## Bos taurus PRUNE1, Exopolyphosphatase PRUNE1 [Q5E9Y6]

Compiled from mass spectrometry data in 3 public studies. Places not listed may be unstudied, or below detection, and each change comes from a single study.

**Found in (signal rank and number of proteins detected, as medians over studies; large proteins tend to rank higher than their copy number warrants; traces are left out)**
submandibular gland: #1800 of 3100 (1 study)
kidney: #3200 of 5200 (1 study)

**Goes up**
heat inactivation after EV depletion vs no heat inactivation [small extracellular vesicles isolated by ultracentrifugation from foetal bovine serum]: 2.2-fold (n=3)